## SWI/SNF-related matrix-associated actin-dependent regulator of chromatin subfamily A containing DEAD/H box 1 (Smarcad1) in Rattus norvegicus

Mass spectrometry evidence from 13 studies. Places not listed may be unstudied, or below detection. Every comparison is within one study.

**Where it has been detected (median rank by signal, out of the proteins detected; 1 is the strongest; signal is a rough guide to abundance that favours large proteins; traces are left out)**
* heart primordium  rank 1700 of 7200 (1 study)
* primitive heart tube  rank 2000 of 7100 (1 study)
* RCS cells  rank 1900 of 3400 (1 study)
* INS-1E cells  rank 3300 of 10000 (1 study)
* INS-1 cells  rank 2700 of 4600 (1 study)
* INS-1 832/13 cells  rank 2300 of 3200 (1 study)
* thymus  rank 2600 of 3800 (1 study)
* cortical neurons  rank 3100 of 4700 (1 study)
* NR8383 cells  rank 3600 of 6000 (1 study)
* neurointermediate lobe of pituitary  rank 4400 of 7300 (2 studies, 4200 to 4500)
* cultured neuronal cells  rank 4200 of 6300 (1 study)

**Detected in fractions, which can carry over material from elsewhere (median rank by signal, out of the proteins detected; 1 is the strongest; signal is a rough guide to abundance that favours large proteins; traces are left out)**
* INS-1E cells, membranes  rank 1800 of 9300 (1 study)

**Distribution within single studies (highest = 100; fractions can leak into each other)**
* fractions of INS-1E cells: membranes 100, whole 44, nucleus 37, cytoplasm 23

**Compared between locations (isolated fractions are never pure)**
* Rattus norvegicus brain | synaptic vesicle fraction vs synaptosome fraction | 12x higher (n=3)
* Rattus norvegicus INS-1E cells | cytoplasm vs total lysate | 2.5x lower (n=3)
* Rattus norvegicus INS-1E cells | membrane fraction vs total lysate | 1.8x higher (n=3)

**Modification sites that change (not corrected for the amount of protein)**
* S57 phosphorylation (D3Z9Z9): differentiated rat L6 myotubes | hyperosmotic stress vs untreated | 5.2x higher (n=3)
* T54 phosphorylation (D3Z9Z9): differentiated rat L6 myotubes | hyperosmotic stress vs untreated | 5.6x higher (n=3)